Title: aco1 Cytoplasmic aconitate hydratase, Danio rerio

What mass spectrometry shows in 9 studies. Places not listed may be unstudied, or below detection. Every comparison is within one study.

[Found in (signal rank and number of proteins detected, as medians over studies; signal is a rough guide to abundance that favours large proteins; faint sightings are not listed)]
* liver — no. 260 of 3000 (2 studies, 220 to 300)
* gastrointestinal tract — no. 200 of 1700 (1 study)
* sperm — no. 490 of 4700 (1 study)
* PAC2 cells — no. 690 of 6400 (1 study)
* embryo — no. 740 of 3800 (1 study)
* larval trunk — no. 1000 of 5700 (1 study)
* atrium — no. 1400 of 5300 (1 study)
* ventricle — no. 1400 of 5000 (1 study)
* testis — no. 730 of 1100 (1 study)
* endothelial cells — no. 1400 of 2000 (1 study)

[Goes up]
* day 18 (early stationary phase) vs day 7 (mid-exponential phase) [zebrafish PAC2 embryonic cell line cultured cells]: 1.6-fold (n=3)